## Exocyst complex component 7 (EXOC7) in Gallus gallus [A0A1D5PP34]

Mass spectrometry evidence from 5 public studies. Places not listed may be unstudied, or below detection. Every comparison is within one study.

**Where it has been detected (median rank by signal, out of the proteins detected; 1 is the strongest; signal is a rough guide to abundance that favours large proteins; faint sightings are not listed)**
  brain  rank 1600 of 6300 (1 study)
  liver  rank 2300 of 5300 (1 study)
  DT40 cells  rank 2800 of 6100 (1 study)
  chondrogenic micromass culture  rank 3200 of 5900 (1 study)
  midbrain  rank 3300 of 5800 (1 study)